Title: Bos taurus TST Thiosulfate sulfurtransferase [P00586]

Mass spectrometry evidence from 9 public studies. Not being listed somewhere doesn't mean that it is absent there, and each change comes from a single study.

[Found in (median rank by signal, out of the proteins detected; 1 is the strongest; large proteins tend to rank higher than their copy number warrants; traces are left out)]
• liver [no. 21 of 720 (1 study)]
• rumen wall [no. 35 of 560 (1 study)]
• kidney [no. 150 of 5200 (1 study)]
• rumen epithelium [no. 290 of 3000 (1 study)]
• submandibular gland [no. 480 of 3100 (1 study)]
• arcuate nucleus [no. 870 of 4300 (1 study)]
• anterior pituitary [no. 920 of 3800 (1 study)]
• testis [no. 1600 of 4400 (1 study)]

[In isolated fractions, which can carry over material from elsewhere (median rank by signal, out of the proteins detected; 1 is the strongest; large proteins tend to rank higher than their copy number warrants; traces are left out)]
• heart, mitochondria [no. 240 of 3500 (1 study)]

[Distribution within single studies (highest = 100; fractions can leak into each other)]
• endometrium decellularized extracellular matrix 100, oviduct decellularized extracellular matrix 71, ovarian medulla decellularized extracellular matrix 20